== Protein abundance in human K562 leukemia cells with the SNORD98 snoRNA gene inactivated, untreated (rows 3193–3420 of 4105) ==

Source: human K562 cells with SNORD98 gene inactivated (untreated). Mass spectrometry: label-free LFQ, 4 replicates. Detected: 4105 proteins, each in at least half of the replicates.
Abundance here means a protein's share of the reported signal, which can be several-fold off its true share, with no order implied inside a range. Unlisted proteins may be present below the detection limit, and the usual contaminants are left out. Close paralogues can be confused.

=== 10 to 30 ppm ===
Gene	Accession	Protein name
AAR2	Q9Y312	Protein AAR2 homolog
ABHD10	Q9NUJ1	Palmitoyl-protein thioesterase ABHD10, mitochondrial
AFG2B	Q9BVQ7	ATPase family gene 2 protein homolog B
AGPAT5	Q9NUQ2	1-acyl-sn-glycerol-3-phosphate acyltransferase epsilon
AK3	Q9UIJ7	GTP:AMP phosphotransferase AK3, mitochondrial
AKR1C2	P52895	Aldo-keto reductase family 1 member C2
AKT1S1	Q96B36	Proline-rich AKT1 substrate 1
ANAPC16	Q96DE5	Anaphase-promoting complex subunit 16
ANAPC5	Q9UJX4	Anaphase-promoting complex subunit 5
ANLN	Q9NQW6	Anillin
AP3S1	Q92572	AP-3 complex subunit sigma-1
ARFGEF1	Q9Y6D6	Brefeldin A-inhibited guanine nucleotide-exchange protein 1
ARL2BP	Q9Y2Y0	ADP-ribosylation factor-like protein 2-binding protein
ARMC10	Q8N2F6	Armadillo repeat-containing protein 10
ASPSCR1	Q9BZE9	Tether containing UBX domain for GLUT4
ATAD2	Q6PL18	ATPase family AAA domain-containing protein 2
BOD1L1	Q8NFC6	Biorientation of chromosomes in cell division protein 1-like 1
BRAP	Q7Z569	BRCA1-associated protein
BTAF1	O14981	TATA-binding protein-associated factor 172
BUB1B	O60566	Mitotic checkpoint serine/threonine-protein kinase BUB1 beta
BUD13	Q9BRD0	BUD13 homolog
C11orf54	Q9H0W9	Ester hydrolase C11orf54
C5orf22	Q49AR2	UPF0489 protein C5orf22
CBFA2T3	O75081	Protein CBFA2T3
CCDC25	Q86WR0	Coiled-coil domain-containing protein 25
CCDC59	Q9P031	Thyroid transcription factor 1-associated protein 26
CDK12	Q9NYV4	Cyclin-dependent kinase 12
CENPB	P07199	Major centromere autoantigen B
CENPC	Q03188	Centromere protein C
CHAMP1	Q96JM3	Chromosome alignment-maintaining phosphoprotein 1
CHCHD4	Q8N4Q1	Mitochondrial intermembrane space import and assembly protein 40
CHD1L	Q86WJ1	Chromodomain-helicase-DNA-binding protein 1-like
CHEK1	O14757	Serine/threonine-protein kinase Chk1
CLPTM1	O96005	Putative lipid scramblase CLPTM1
CNOT7	Q9UIV1	CCR4-NOT transcription complex subunit 7
COLGALT2	Q8IYK4	Procollagen galactosyltransferase 2
COPS7B	Q9H9Q2	COP9 signalosome complex subunit 7b
CORO2A	Q92828	Coronin-2A
COX7A2L	O14548	Cytochrome c oxidase subunit 7A2-like, mitochondrial
CUX1	P39880	Homeobox protein cut-like 1
CWF19L1	Q69YN2	CWF19-like protein 1
CYB5A	P00167	Cytochrome b5
DAB2	P98082	Disabled homolog 2
DBT	P11182	Lipoamide acyltransferase component of branched-chain alpha-keto acid dehydrogenase complex, mitochondrial
DCAF8	Q5TAQ9	DDB1- and CUL4-associated factor 8
DDAH2	O95865	Putative hydrolase DDAH2
DDX28	Q9NUL7	Probable ATP-dependent RNA helicase DDX28
DDX31	Q9H8H2	ATP-dependent DNA helicase DDX31
DEGS1	O15121	Sphingolipid delta(4)-desaturase DES1
DLG1	Q12959	Disks large homolog 1
DMAP1	Q9NPF5	DNA methyltransferase 1-associated protein 1
DNAJB4	Q9UDY4	DnaJ homolog subfamily B member 4
DNAJC1	Q96KC8	DnaJ homolog subfamily C member 1
DNAJC19	Q96DA6	Mitochondrial import inner membrane translocase subunit TIM14
DYNC1LI2	O43237	Cytoplasmic dynein 1 light intermediate chain 2
ECD	O95905	Protein ecdysoneless homolog
EEFSEC	P57772	Selenocysteine-specific elongation factor
ELF1	P32519	ETS-related transcription factor Elf-1
ELP5	Q8TE02	Elongator complex protein 5
ENDOD1	O94919	Endonuclease domain-containing 1 protein
ERCC4	Q92889	DNA repair endonuclease XPF
ERCC6L	Q2NKX8	DNA excision repair protein ERCC-6-like
ERMP1	Q7Z2K6	Endoplasmic reticulum metallopeptidase 1
ESF1	Q9H501	ESF1 homolog
EXOC3	O60645	Exocyst complex component 3
EXOC7	Q9UPT5	Exocyst complex component 7
EXOC8	Q8IYI6	Exocyst complex component 8
FAM120B	Q96EK7	Constitutive coactivator of peroxisome proliferator-activated receptor gamma
FAM162A	Q96A26	Protein FAM162A
FAM3C	Q92520	Protein FAM3C
FNTB	P49356	Protein farnesyltransferase subunit beta
FOXK2	Q01167	Forkhead box protein K2
GABPA	Q06546	GA-binding protein alpha chain
GGA3	Q9NZ52	ADP-ribosylation factor-binding protein GGA3
GINS3	Q9BRX5	DNA replication complex GINS protein PSF3
GLRX2	Q9NS18	Glutaredoxin-2, mitochondrial
GMDS	O60547	GDP-mannose 4,6 dehydratase
GMPR2	Q9P2T1	GMP reductase 2
GPAT4	Q86UL3	Glycerol-3-phosphate acyltransferase 4
GPATCH8	Q9UKJ3	G patch domain-containing protein 8
GTF2B	Q00403	Transcription initiation factor IIB
GTF2H3	Q13889	General transcription factor IIH subunit 3
GTF3C3	Q9Y5Q9	General transcription factor 3C polypeptide 3
HEATR3	Q7Z4Q2	HEAT repeat-containing protein 3
HMMR	O75330	Hyaluronan mediated motility receptor
INTS14	Q96SY0	Integrator complex subunit 14
INTS5	Q6P9B9	Integrator complex subunit 5
IRAK1	P51617	Interleukin-1 receptor-associated kinase 1
IREB2	P48200	Iron-responsive element-binding protein 2
ISCU	Q9H1K1	Iron-sulfur cluster assembly enzyme ISCU
ITPKA	P23677	Inositol-trisphosphate 3-kinase A
ITPR3	Q14573	Inositol 1,4,5-trisphosphate-gated calcium channel ITPR3
KLHL18	O94889	Kelch-like protein 18
KSR1	Q8IVT5	Kinase suppressor of Ras 1
LANCL2	Q9NS86	LanC-like protein 2
LIMD1	Q9UGP4	LIM domain-containing protein 1
MAD1L1	Q9Y6D9	Mitotic spindle assembly checkpoint protein MAD1
MAEA	Q7L5Y9	E3 ubiquitin-protein transferase MAEA
MAP3K20	Q9NYL2	Mitogen-activated protein kinase kinase kinase 20
MAPK8	P45983	Mitogen-activated protein kinase 8
MCM3AP	O60318	Germinal-center associated nuclear protein
MED20	Q9H944	Mediator of RNA polymerase II transcription subunit 20
MED4	Q9NPJ6	Mediator of RNA polymerase II transcription subunit 4
METTL14	Q9HCE5	N(6)-adenosine-methyltransferase non-catalytic subunit METTL14
MIA3	Q5JRA6	Transport and Golgi organization protein 1 homolog
MIB1	Q86YT6	E3 ubiquitin-protein ligase MIB1
MLLT1	Q03111	Protein ENL
MOSPD2	Q8NHP6	Motile sperm domain-containing protein 2
MPG	P29372	DNA-3-methyladenine glycosylase
MRGBP	Q9NV56	MRG/MORF4L-binding protein
MRPL10	Q7Z7H8	Large ribosomal subunit protein uL10m
MRPL50	Q8N5N7	Large ribosomal subunit protein mL50
MRPS24	Q96EL2	Small ribosomal subunit protein uS3m
MRS2	Q9HD23	Magnesium transporter MRS2 homolog, mitochondrial
MSTO1	Q9BUK6	Protein misato homolog 1
MT-ND4	P03905	NADH-ubiquinone oxidoreductase chain 4
MVK	Q03426	Mevalonate kinase
MYO9B	Q13459	Unconventional myosin-IXb
NAGA	P17050	Alpha-N-acetylgalactosaminidase
NAGK	Q9UJ70	N-acetyl-D-glucosamine kinase
NCAPD3	P42695	Condensin-2 complex subunit D3
NCAPG2	Q86XI2	Condensin-2 complex subunit G2
NCDN	Q9UBB6	Neurochondrin
NCK1	P16333	SH2/SH3 adapter protein NCK1
NDUFA6	P56556	NADH dehydrogenase [ubiquinone] 1 alpha subcomplex subunit 6
NDUFAB1	O14561	Acyl carrier protein, mitochondrial
NIPSNAP3A	Q9UFN0	Protein NipSnap homolog 3A
NMNAT1	Q9HAN9	Nicotinamide/nicotinic acid mononucleotide adenylyltransferase 1
NUSAP1	Q9BXS6	Nucleolar and spindle-associated protein 1
PALS2	Q9NZW5	Protein PALS2
PARVB	Q9HBI1	Beta-parvin
PCBD1	P61457	Pterin-4-alpha-carbinolamine dehydratase
PCF11	O94913	Pre-mRNA cleavage complex 2 protein Pcf11
PDCL3	Q9H2J4	Phosducin-like protein 3
PFDN4	Q9NQP4	Prefoldin subunit 4
PFKFB2	O60825	6-phosphofructo-2-kinase/fructose-2,6-bisphosphatase 2
PHF3	Q92576	PHD finger protein 3
PHKB	Q93100	Phosphorylase b kinase regulatory subunit beta
PIAS1	O75925	E3 SUMO-protein ligase PIAS1
PIK3C3	Q8NEB9	Phosphatidylinositol 3-kinase catalytic subunit type 3
PIK3R4	Q99570	Phosphoinositide 3-kinase regulatory subunit 4
PINX1	Q96BK5	PIN2/TERF1-interacting telomerase inhibitor 1
PIR	O00625	Pirin
POGZ	Q7Z3K3	Pogo transposable element with ZNF domain
POLE	Q07864	DNA polymerase epsilon catalytic subunit A
POLR3E	Q9NVU0	DNA-directed RNA polymerase III subunit RPC5
PPFIA1	Q13136	Liprin-alpha-1
PPP2R5C	Q13362	Serine/threonine-protein phosphatase 2A 56 kDa regulatory subunit gamma isoform
PPT2	A0A0G2JH76	Lysosomal thioesterase PPT2
PRKCA	P17252	Protein kinase C alpha type
PRKD2	Q9BZL6	Serine/threonine-protein kinase D2
PRORP	O15091	Mitochondrial ribonuclease P catalytic subunit
PTPN12	Q05209	Tyrosine-protein phosphatase non-receptor type 12
QRSL1	Q9H0R6	Glutamyl-tRNA(Gln) amidotransferase subunit A, mitochondrial
RAB8B	Q92930	Ras-related protein Rab-8B
RCN2	Q14257	Reticulocalbin-2
RCSD1	Q6JBY9	CapZ-interacting protein
RDH14	Q9HBH5	Retinol dehydrogenase 14
REEP5	Q00765	Receptor expression-enhancing protein 5
RINT1	Q6NUQ1	RAD50-interacting protein 1
RNF123	Q5XPI4	E3 ubiquitin-protein ligase RNF123
RNF14	Q9UBS8	E3 ubiquitin-protein ligase RNF14
ROR2	Q01974	Tyrosine-protein kinase transmembrane receptor ROR2
RPTOR	Q8N122	Regulatory-associated protein of mTOR
RTRAF	Q9Y224	RNA transcription, translation and transport factor protein
SCRN3	Q0VDG4	Secernin-3
SDF4	Q9BRK5	45 kDa calcium-binding protein
SEC24D	O94855	Protein transport protein Sec24D
SEC61G	P60059	Protein transport protein Sec61 subunit gamma
SFSWAP	Q12872	Splicing factor, suppressor of white-apricot homolog
SH3GLB2	Q9NR46	Endophilin-B2
SIPA1	Q96FS4	Signal-induced proliferation-associated protein 1
SIRT1	Q96EB6	NAD-dependent protein deacetylase sirtuin-1
SIRT2	Q8IXJ6	NAD-dependent protein deacetylase sirtuin-2
SLC25A19	Q9HC21	Mitochondrial thiamine pyrophosphate carrier
SLU7	O95391	Pre-mRNA-splicing factor SLU7
SMG9	Q9H0W8	Nonsense-mediated mRNA decay factor SMG9
SNCG	O76070	Gamma-synuclein
SPEN	Q96T58	Msx2-interacting protein
SPRY4	Q9C004	Protein sprouty homolog 4
SQLE	Q14534	Squalene monooxygenase
STK38	Q15208	Serine/threonine-protein kinase 38
STON2	Q8WXE9	Stonin-2
STX18	Q9P2W9	Syntaxin-18
STXBP1	P61764	Syntaxin-binding protein 1
TACC1	O75410	Transforming acidic coiled-coil-containing protein 1
TBC1D5	Q92609	TBC1 domain family member 5
TBK1	Q9UHD2	Serine/threonine-protein kinase TBK1
TERF2	Q15554	Telomeric repeat-binding factor 2
THADA	Q6YHU6	tRNA (32-2'-O)-methyltransferase regulator THADA
THEM4	Q5T1C6	Acyl-coenzyme A thioesterase THEM4
TOR1A	O14656	Torsin-1A
TOR1AIP2	Q8NFQ8	Torsin-1A-interacting protein 2
TOR1B	O14657	Torsin-1B
TPRKB	Q9Y3C4	EKC/KEOPS complex subunit TPRKB
TRAPPC11	Q7Z392	Trafficking protein particle complex subunit 11
TRAPPC12	Q8WVT3	Trafficking protein particle complex subunit 12
TRAPPC13	A5PLN9	Trafficking protein particle complex subunit 13
TRAPPC4	Q9Y296	Trafficking protein particle complex subunit 4
TRAPPC8	Q9Y2L5	Trafficking protein particle complex subunit 8
TRIM27	P14373	Zinc finger protein RFP
TRIM56	Q9BRZ2	E3 ubiquitin-protein ligase TRIM56
TRMT61A	Q96FX7	tRNA (adenine(58)-N(1))-methyltransferase catalytic subunit TRMT61A
TRRAP	Q9Y4A5	Transformation/transcription domain-associated protein
TTF2	Q9UNY4	Transcription termination factor 2
TUBGCP2	Q9BSJ2	Gamma-tubulin complex component 2
UBE3C	Q15386	Ubiquitin-protein ligase E3C
UBR2	Q8IWV8	E3 ubiquitin-protein ligase UBR2
UBR3	Q6ZT12	E3 ubiquitin-protein ligase UBR3
UBXN6	Q9BZV1	UBX domain-containing protein 6
UFSP2	Q9NUQ7	Ufm1-specific protease 2
UQCRB	P14927	Cytochrome b-c1 complex subunit 7
URI1	O94763	Unconventional prefoldin RPB5 interactor 1
USP19	O94966	Ubiquitin carboxyl-terminal hydrolase 19
VAMP3/VAMP2	Q15836	Vesicle-associated membrane protein 3
VCPIP1	Q96JH7	Deubiquitinating protein VCPIP1
VPS25	Q9BRG1	Vacuolar protein-sorting-associated protein 25
VPS36	Q86VN1	Vacuolar protein-sorting-associated protein 36
VPS51	Q9UID3	Vacuolar protein sorting-associated protein 51 homolog
WASHC5	Q12768	WASH complex subunit 5
XPR1	Q9UBH6	Solute carrier family 53 member 1
XRN1	Q8IZH2	5'-3' exoribonuclease 1
YIPF6	Q96EC8	Protein YIPF6
YPEL5	P62699	Protein yippee-like 5
YTHDF1	Q9BYJ9	YTH domain-containing family protein 1
ZFPL1	O95159	Zinc finger protein-like 1
ZNF22	P17026	Zinc finger protein 22
ZNF24	P17028	Zinc finger protein 24